Rattus norvegicus Dystrobrevin (Dtna) [D4A772]

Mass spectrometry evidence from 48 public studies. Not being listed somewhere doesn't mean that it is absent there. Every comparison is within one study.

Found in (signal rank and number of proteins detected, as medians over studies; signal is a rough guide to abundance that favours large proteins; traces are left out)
heart left ventricle  #520 of 3300 (4 studies, 450 to 690)
left atrium  #830 of 5600 (1 study)
left ventricle  #820 of 5400 (1 study)
right ventricle  #830 of 5300 (1 study)
skeletal muscle  #680 of 3400 (1 study)
cerebellum molecular layer  #870 of 5100 (1 study)
right atrium  #930 of 5700 (1 study)
cerebellar white matter  #900 of 4900 (1 study)
heart  #860 of 4300 (8 studies, middle half 700 to 1000)
trigeminal ganglion  #1000 of 4800 (1 study)
cardiomyocyte-neuron co-culture  #950 of 2500 (1 study)
spinal cord  #1600 of 6700 (2 studies)
prostate  #1200 of 3900 (1 study)
Sertoli cells  #1500 of 4400 (1 study)
frontal cortex  #1700 of 5800 (2 studies, 1700 to 1800)
nucleus accumbens  #1800 of 5900 (2 studies, 690 to 2800)
atrial cardiomyocytes  #1600 of 4400 (1 study)
lung  #2100 of 7600 (2 studies, 1300 to 2900)
medial amygdala  #1700 of 4500 (1 study)
cardiomyocytes  #1700 of 4700 (2 studies, 1300 to 2200)
hippocampus  #1700 of 4400 (9 studies, middle half 1400 to 1900)
neurointermediate lobe of pituitary  #2300 of 7400 (2 studies, 1800 to 2800)
neocortex  #1600 of 3300 (1 study)
brain  #2300 of 6100 (2 studies, 2200 to 2300)
medial prefrontal cortex  #2200 of 4500 (1 study)
cerebral cortex  #2100 of 3900 (1 study)
glomerulus  #3000 of 6200 (1 study)
INS-1E cells  #4400 of 10000 (1 study)
cortical neurons  #3000 of 4700 (1 study)
testis  #3500 of 5600 (1 study)
kidney tubules  #3700 of 5900 (1 study)
kidney  #4100 of 6500 (2 studies, 2800 to 5400)

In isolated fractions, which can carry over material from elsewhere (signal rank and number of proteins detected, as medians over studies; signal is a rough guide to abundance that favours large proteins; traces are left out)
frontal cortex, synaptosomes  #1600 of 6700 (1 study)
INS-1E cells, nucleus  #2100 of 9300 (1 study)

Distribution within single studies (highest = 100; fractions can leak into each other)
skeletal muscle 100, lung 43, kidney 15, testis 11
fractions of INS-1E cells: nucleus 100, whole 26, membranes 25, cytoplasm 25

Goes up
1 day of differentiation vs undifferentiated myoblasts [membrane-enriched fraction of rat L6 myoblast cell line differentiated into myotubes]: 1.5x (n=3)
3 days of differentiation vs undifferentiated myoblasts [membrane-enriched fraction of rat L6 myoblast cell line differentiated into myotubes]: 2.5x (n=3)
7-day myotubes vs undifferentiated myoblasts [membrane-enriched fraction of rat L6 myoblast cell line differentiated into myotubes]: 3.8x (n=3)

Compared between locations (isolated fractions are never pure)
synaptic vesicle fraction vs synaptosome fraction [Rattus norvegicus brain]: 2.2x lower (n=3)
nucleus vs total lysate [Rattus norvegicus INS-1E cells]: 3.5x higher (n=3)
lung vs kidney [Rattus norvegicus]: 2.7x higher (n=4)
leg muscle vs kidney [Rattus norvegicus]: 7.3x higher (n=4)